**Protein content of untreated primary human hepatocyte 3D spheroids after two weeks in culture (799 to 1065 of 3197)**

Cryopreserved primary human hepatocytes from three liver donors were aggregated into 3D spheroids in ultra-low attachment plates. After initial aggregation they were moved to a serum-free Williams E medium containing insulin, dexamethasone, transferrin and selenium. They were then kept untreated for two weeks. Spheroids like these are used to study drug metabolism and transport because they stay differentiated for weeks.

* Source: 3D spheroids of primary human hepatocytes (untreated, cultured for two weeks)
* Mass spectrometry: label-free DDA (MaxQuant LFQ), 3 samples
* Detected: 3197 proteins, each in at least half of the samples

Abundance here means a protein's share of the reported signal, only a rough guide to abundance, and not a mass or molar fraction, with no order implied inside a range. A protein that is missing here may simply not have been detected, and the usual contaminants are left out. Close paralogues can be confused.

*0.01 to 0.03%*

| gene | protein |
| --- | --- |
| AARS1 | Alanine--tRNA ligase, cytoplasmic |
| AASS | Alpha-aminoadipic semialdehyde synthase, mitochondrial |
| ACAD10 | Acyl-CoA dehydrogenase family member 10 |
| ACAD9 | Complex I assembly factor ACAD9, mitochondrial |
| ACLY | ATP-citrate synthase |
| ACOX3 | Peroxisomal acyl-coenzyme A oxidase 3 |
| ACSF2 | Medium-chain acyl-CoA ligase ACSF2, mitochondrial |
| ACSM5 | Acyl-coenzyme A synthetase ACSM5, mitochondrial |
| ACTR3 | Actin-related protein 3 |
| ADK | Adenosine kinase |
| AK1 | Adenylate kinase isoenzyme 1 |
| AKR7A2 | Aflatoxin B1 aldehyde reductase member 2 |
| ALDOC | Fructose-bisphosphate aldolase C |
| AMBP | Protein AMBP |
| ANXA1 | Annexin A1 |
| ANXA11 | Annexin A11 |
| AP2B1 | AP-2 complex subunit beta |
| APEH | Acylamino-acid-releasing enzyme |
| APOOL | MICOS complex subunit MIC27 |
| ARPC2 | Actin-related protein 2/3 complex subunit 2 |
| ARPC3 | Actin-related protein 2/3 complex subunit 3 |
| ARPC5 | Actin-related protein 2/3 complex subunit 5 |
| ARSL | Arylsulfatase L |
| ASPH | Aspartyl/asparaginyl beta-hydroxylase |
| ATIC | Bifunctional purine biosynthesis protein ATIC |
| ATL3 | Atlastin-3 |
| ATP11C | Phospholipid-transporting ATPase IG |
| ATP5PF | ATP synthase peripheral stalk subunit F6, mitochondrial |
| ATP6V1A | V-type proton ATPase catalytic subunit A |
| ATRN | Attractin |
| BDH2 | Dehydrogenase/reductase SDR family member 6 |
| CALU | Calumenin |
| CAPN1 | Calpain-1 catalytic subunit |
| CAPZA1 | F-actin-capping protein subunit alpha-1 |
| CCDC47 | PAT complex subunit CCDC47 |
| CCT6A | T-complex protein 1 subunit zeta |
| CCT7 | T-complex protein 1 subunit eta |
| CD9 | CD9 antigen |
| CDC42 | Cell division control protein 42 homolog |
| CFL2 | Cofilin-2 |
| CHCHD4 | Mitochondrial intermembrane space import and assembly protein 40 |
| CHMP4B | Charged multivesicular body protein 4b |
| CISD2 | CDGSH iron-sulfur domain-containing protein 2 |
| CLPP | ATP-dependent Clp protease proteolytic subunit, mitochondrial |
| CNPY2 | Protein canopy homolog 2 |
| COA3 | Cytochrome c oxidase assembly factor 3 homolog, mitochondrial |
| COPB2 | Coatomer subunit beta' |
| COPG1 | Coatomer subunit gamma-1 |
| COQ8A | Atypical kinase COQ8A, mitochondrial |
| COQ9 | Ubiquinone biosynthesis protein COQ9, mitochondrial |
| CPNE3 | Copine-3 |
| CRIP2 | Cysteine-rich protein 2 |
| CRYM | Ketimine reductase mu-crystallin |
| CSRP1 | Cysteine and glycine-rich protein 1 |
| CTNND1 | Catenin delta-1 |
| CUL4B | Cullin-4B |
| CYB5R1 | NADH-cytochrome b5 reductase 1 |
| CYP4F3 | Cytochrome P450 4F3 |
| CYP51A1 | Lanosterol 14-alpha demethylase |
| DAO | D-amino-acid oxidase |
| DDRGK1 | DDRGK domain-containing protein 1 |
| DDX1 | ATP-dependent RNA helicase DDX1 |
| DDX39B | Spliceosome RNA helicase DDX39B |
| DHX9 | ATP-dependent RNA helicase A |
| DNAJA1 | DnaJ homolog subfamily A member 1 |
| DNAJA2 | DnaJ homolog subfamily A member 2 |
| DPP3 | Dipeptidyl peptidase 3 |
| DPYSL2 | Dihydropyrimidinase-related protein 2 |
| DSTN | Destrin |
| EBP | 3-beta-hydroxysteroid-Delta(8),Delta(7)-isomerase |
| EIF1/EIF1B | Eukaryotic translation initiation factor 1 |
| EIF2S3/EIF2S3B | Eukaryotic translation initiation factor 2 subunit 3 |
| EIF3A | Eukaryotic translation initiation factor 3 subunit A |
| EIF3B | Eukaryotic translation initiation factor 3 subunit B |
| EIF3D | Eukaryotic translation initiation factor 3 subunit D |
| EIF4G1 | Eukaryotic translation initiation factor 4 gamma 1 |
| EIF4H | Eukaryotic translation initiation factor 4H |
| EIF5 | Eukaryotic translation initiation factor 5 |
| EIF6 | Eukaryotic translation initiation factor 6 |
| ELAVL1 | ELAV-like protein 1 |
| EPRS1 | Bifunctional glutamate/proline--tRNA ligase |
| EPS8L2 | Epidermal growth factor receptor kinase substrate 8-like protein 2 |
| ERG28 | Ergosterol biosynthetic protein 28 homolog |
| ESYT1 | Extended synaptotagmin-1 |
| EWSR1 | RNA-binding protein EWS |
| FABP4 | Fatty acid-binding protein, adipocyte |
| FAHD1 | Oxaloacetate tautomerase FAHD1, mitochondrial |
| FDX1 | Adrenodoxin, mitochondrial |
| FIS1 | Mitochondrial fission 1 protein |
| FKBP3 | Peptidyl-prolyl cis-trans isomerase FKBP3 |
| FLNA | Filamin-A |
| FUS | RNA-binding protein FUS |
| GAMT | Guanidinoacetate N-methyltransferase |
| GBA3 | Cytosolic beta-glucosidase |
| GCLC | Glutamate--cysteine ligase catalytic subunit |
| GDA | Guanine deaminase |
| GFPT1 | Glutamine--fructose-6-phosphate aminotransferase [isomerizing] 1 |
| GHITM | Growth hormone-inducible transmembrane protein |
| GLRX | Glutaredoxin-1 |
| GLRX3 | Glutaredoxin-3 |
| GLRX5 | Glutaredoxin-related protein 5, mitochondrial |
| GLUL | Glutamine synthetase |
| GNAS | Guanine nucleotide-binding protein G(s) subunit alpha isoforms XLas |
| GNB1 | Guanine nucleotide-binding protein G(I)/G(S)/G(T) subunit beta-1 |
| GPX1 | Glutathione peroxidase 1 |
| GPX2 | Glutathione peroxidase 2 |
| GRPEL1 | GrpE protein homolog 1, mitochondrial |
| H1-4/H1-3 | Histone H1.4 |
| HARS1 | Histidine--tRNA ligase, cytoplasmic |
| HEXB | Beta-hexosaminidase subunit beta |
| HIGD1A | HIG1 domain family member 1A, mitochondrial |
| HINT1 | Adenosine 5'-monophosphoramidase HINT1 |
| HM13 | Signal peptide peptidase |
| HNRNPDL | Heterogeneous nuclear ribonucleoprotein D-like |
| HNRNPL | Heterogeneous nuclear ribonucleoprotein L |
| HNRNPR | Heterogeneous nuclear ribonucleoprotein R |
| HNRNPUL2 | Heterogeneous nuclear ribonucleoprotein U-like protein 2 |
| HSPA4 | Heat shock 70 kDa protein 4 |
| HTATIP2 | Protein HTATIP2 |
| IDH3A | Isocitrate dehydrogenase [NAD] subunit alpha, mitochondrial |
| ILF3 | Interleukin enhancer-binding factor 3 |
| IPO9 | Importin-9 |
| KARS1 | Lysine--tRNA ligase |
| KHSRP | Far upstream element-binding protein 2 |
| KPNB1 | Importin subunit beta-1 |
| LAMP2 | Lysosome-associated membrane glycoprotein 2 |
| LETM1 | Mitochondrial proton/calcium exchanger protein |
| LHPP | Phospholysine phosphohistidine inorganic pyrophosphate phosphatase |
| LPCAT3 | Lysophospholipid acyltransferase 5 |
| LYPLAL1 | Lysophospholipase-like protein 1 |
| MACROD1 | ADP-ribose glycohydrolase MACROD1 |
| MANF | Mesencephalic astrocyte-derived neurotrophic factor |
| MAT2B | Methionine adenosyltransferase 2 subunit beta |
| MCFD2 | Multiple coagulation factor deficiency protein 2 |
| MESD | LRP chaperone MESD |
| MGST3 | Glutathione S-transferase 3, mitochondrial |
| MLYCD | Malonyl-CoA decarboxylase, mitochondrial |
| MSRA | Mitochondrial peptide methionine sulfoxide reductase |
| MTARC2 | Mitochondrial amidoxime reducing component 2 |
| MVK | Mevalonate kinase |
| MVP | Major vault protein |
| MYDGF | Myeloid-derived growth factor |
| MYO1C | Unconventional myosin-Ic |
| NANS | N-acetylneuraminate-9-phosphate synthase |
| NDUFA10 | NADH dehydrogenase [ubiquinone] 1 alpha subcomplex subunit 10, mitochondrial |
| NDUFA9 | NADH dehydrogenase [ubiquinone] 1 alpha subcomplex subunit 9, mitochondrial |
| NDUFB10 | NADH dehydrogenase [ubiquinone] 1 beta subcomplex subunit 10 |
| NDUFB3 | NADH dehydrogenase [ubiquinone] 1 beta subcomplex subunit 3 |
| NDUFS1 | NADH-ubiquinone oxidoreductase 75 kDa subunit, mitochondrial |
| NDUFS3 | NADH dehydrogenase [ubiquinone] iron-sulfur protein 3, mitochondrial |
| NHERF1 | Na(+)/H(+) exchange regulatory cofactor NHE-RF1 |
| NIPSNAP3A | Protein NipSnap homolog 3A |
| NIT1 | Deaminated glutathione amidase |
| NME2/NME2P1 | Nucleoside diphosphate kinase B |
| NMT1 | Glycylpeptide N-tetradecanoyltransferase 1 |
| NONO | Non-POU domain-containing octamer-binding protein |
| NQO2 | Ribosyldihydronicotinamide dehydrogenase [quinone] |
| NUCB1 | Nucleobindin-1 |
| NUCB2 | Nucleobindin-2 |
| NUDT5 | ADP-sugar pyrophosphatase |
| NUP214 | Nuclear pore complex protein Nup214 |
| OCIAD1 | OCIA domain-containing protein 1 |
| OGDH | 2-oxoglutarate dehydrogenase complex component E1 |
| PA2G4 | Proliferation-associated protein 2G4 |
| PAICS | Bifunctional phosphoribosylaminoimidazole carboxylase/phosphoribosylaminoimidazole succinocarboxamide synthetase |
| PAPSS2 | Bifunctional 3'-phosphoadenosine 5'-phosphosulfate synthase 2 |
| PCK1 | Phosphoenolpyruvate carboxykinase, cytosolic [GTP] |
| PCYT2 | Ethanolamine-phosphate cytidylyltransferase |
| PDXK | Pyridoxal kinase |
| PDZK1/PDZK1P1 | Na(+)/H(+) exchange regulatory cofactor NHE-RF3 |
| PEPD | Xaa-Pro dipeptidase |
| PGAM5 | Serine/threonine-protein phosphatase PGAM5, mitochondrial |
| PGM2 | Phosphopentomutase |
| PLG | Plasminogen |
| PMPCB | Mitochondrial-processing peptidase subunit beta |
| POLDIP2 | Polymerase delta-interacting protein 2 |
| PPM1A | Protein phosphatase 1A |
| PRKAG1 | 5'-AMP-activated protein kinase subunit gamma-1 |
| PRKAR2A | cAMP-dependent protein kinase type II-alpha regulatory subunit |
| PRODH2 | Hydroxyproline dehydrogenase |
| PSAT1 | Phosphoserine aminotransferase |
| PSMA3 | Proteasome subunit alpha type-3 |
| PSMB2 | Proteasome subunit beta type-2 |
| PSMC4 | 26S proteasome regulatory subunit 6B |
| PSMD1 | 26S proteasome non-ATPase regulatory subunit 1 |
| PSMD2 | 26S proteasome non-ATPase regulatory subunit 2 |
| PSMD3 | 26S proteasome non-ATPase regulatory subunit 3 |
| PSMD4 | 26S proteasome non-ATPase regulatory subunit 4 |
| PSMD6 | 26S proteasome non-ATPase regulatory subunit 6 |
| RAB32 | Ras-related protein Rab-32 |
| RAB7A | Ras-related protein Rab-7a |
| RAC1/RAC2/RAC3 | Ras-related C3 botulinum toxin substrate 1 |
| RAP1A | Ras-related protein Rap-1A |
| RAP1B/RAP1BL | Ras-related protein Rap-1b |
| RBP4 | Retinol-binding protein 4 |
| RCC1 | Regulator of chromosome condensation |
| RER1 | Protein RER1 |
| RETSAT | All-trans-retinol 13,14-reductase |
| RGN | Regucalcin |
| RHOA | Transforming protein RhoA |
| RHOC | Rho-related GTP-binding protein RhoC |
| RNPEP | Aminopeptidase B |
| RPL12 | Large ribosomal subunit protein uL11 |
| RPL32 | Large ribosomal subunit protein eL32 |
| RPL34 | Large ribosomal subunit protein eL34 |
| RPL36 | Large ribosomal subunit protein eL36 |
| RPS15 | Small ribosomal subunit protein uS19 |
| RPS23 | Small ribosomal subunit protein uS12 |
| RTCB | RNA-splicing ligase RtcB homolog |
| SAMM50 | Sorting and assembly machinery component 50 homolog |
| SARS2 | Serine--tRNA ligase, mitochondrial |
| SCARB2 | Lysosome membrane protein 2 |
| SCLY | Selenocysteine lyase |
| SEC13 | Protein SEC13 homolog |
| SEC22B | Vesicle-trafficking protein SEC22b |
| SEC23A | Protein transport protein Sec23A |
| SEC24D | Protein transport protein Sec24D |
| SERBP1 | SERPINE1 mRNA-binding protein 1 |
| SERPINA3 | Alpha-1-antichymotrypsin |
| SERPINH1 | Serpin H1 |
| SFXN3 | Sideroflexin-3 |
| SIGMAR1 | Sigma non-opioid intracellular receptor 1 |
| SKP1 | S-phase kinase-associated protein 1 |
| SLC25A18 | Mitochondrial glutamate carrier 2 |
| SLC37A4 | Glucose-6-phosphate exchanger SLC37A4 |
| SLIRP | SRA stem-loop-interacting RNA-binding protein, mitochondrial |
| SNRPA | U1 small nuclear ribonucleoprotein A |
| SNRPD1 | Small nuclear ribonucleoprotein Sm D1 |
| SNTB1 | Beta-1-syntrophin |
| SPCS1 | Signal peptidase complex subunit 1 |
| SPCS3 | Signal peptidase complex subunit 3 |
| SPR | Sepiapterin reductase |
| SRPRB | Signal recognition particle receptor subunit beta |
| SRSF1 | Serine/arginine-rich splicing factor 1 |
| SSBP1 | Single-stranded DNA-binding protein, mitochondrial |
| STAT3 | Signal transducer and activator of transcription 3 |
| STIP1 | Stress-induced-phosphoprotein 1 |
| STOML2 | Stomatin-like protein 2, mitochondrial |
| STT3B | Dolichyl-diphosphooligosaccharide--protein glycosyltransferase subunit STT3B |
| SUCLA2 | Succinate--CoA ligase [ADP-forming] subunit beta, mitochondrial |
| SUOX | Sulfite oxidase, mitochondrial |
| TACO1 | Translational activator of cytochrome c oxidase 1 |
| TBCA | Tubulin-specific chaperone A |
| TCP1 | T-complex protein 1 subunit alpha |
| TGFBI | Transforming growth factor-beta-induced protein ig-h3 |
| TIMM44 | Mitochondrial import inner membrane translocase subunit TIM44 |
| TM7SF2 | Delta(14)-sterol reductase TM7SF2 |
| TMSB10 | Thymosin beta-10 |
| TMX1 | Thioredoxin-related transmembrane protein 1 |
| TOM1L1 | TOM1-like protein 1 |
| TOMM70 | Mitochondrial import receptor subunit TOM70 |
| TPM4 | Tropomyosin alpha-4 chain |
| TRIM28 | Transcription intermediary factor 1-beta |
| TSFM | Elongation factor Ts, mitochondrial |
| TXNL1 | Thioredoxin-like protein 1 |
| TXNRD2 | Thioredoxin reductase 2, mitochondrial |
| U2AF1 | Splicing factor U2AF 35 kDa subunit |
| UGT1A3 | UDP-glucuronosyltransferase 1A3 |
| UQCRQ | Cytochrome b-c1 complex subunit 8 |
| UROC1 | Urocanate hydratase |
| USO1 | General vesicular transport factor p115 |
| VCL | Vinculin |
| VIL1 | Villin-1 |
| VNN1 | Pantetheinase |
| VPS26A | Vacuolar protein sorting-associated protein 26A |
| VPS35 | Vacuolar protein sorting-associated protein 35 |
| ZYX | Zyxin |